# Rattus norvegicus Mgea5 (meningioma expressed antigen 5 (hyaluronidase))

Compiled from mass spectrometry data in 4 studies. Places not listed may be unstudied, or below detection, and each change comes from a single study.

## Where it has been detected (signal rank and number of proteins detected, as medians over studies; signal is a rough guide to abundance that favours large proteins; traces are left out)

- neurointermediate lobe of pituitary: #490 of 7800 (1 study)
- left atrium: #2100 of 5600 (1 study)
- right atrium: #2100 of 5700 (1 study)
- left ventricle: #2200 of 5400 (1 study)
- right ventricle: #2400 of 5300 (1 study)
- spermatids: #2700 of 4200 (1 study)

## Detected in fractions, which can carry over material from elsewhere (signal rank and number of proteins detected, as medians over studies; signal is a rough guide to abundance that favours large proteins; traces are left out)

- L6 myoblasts, membranes: #1600 of 6200 (1 study)

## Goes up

- 7-day myotubes vs undifferentiated myoblasts [membrane-enriched fraction of rat L6 myoblast cell line differentiated into myotubes]: 1.4-fold (n=3)